Aedes aegypti 5577893, Catalase

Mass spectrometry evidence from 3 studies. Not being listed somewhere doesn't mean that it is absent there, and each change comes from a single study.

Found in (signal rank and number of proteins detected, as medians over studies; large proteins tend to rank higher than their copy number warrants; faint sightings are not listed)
testis (Aedes aegypti with Wolbachia pipientis)  no. 110 of 2400 (1 study)
embryo (Aedes aegypti with Wolbachia pipientis)  no. 77 of 1000 (1 study)
Aag-2 cells  no. 290 of 1400 (1 study)
Aag-2 cells (Aedes aegypti with Chikungunya virus)  no. 270 of 1300 (1 study)
adult female  no. 190 of 450 (1 study)